Equus caballus MRPS16 mitochondrial ribosomal protein S16

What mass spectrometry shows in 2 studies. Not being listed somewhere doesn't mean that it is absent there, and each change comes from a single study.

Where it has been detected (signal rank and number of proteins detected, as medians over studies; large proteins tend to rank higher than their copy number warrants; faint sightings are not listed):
• left ventricle	no. 1800 of 4500 (1 study)
• right ventricle	no. 1900 of 4600 (1 study)
• left atrium	no. 2000 of 4500 (1 study)
• right atrium	no. 2300 of 4800 (1 study)
• superficial digital flexor tendon	no. 3100 of 4600 (1 study)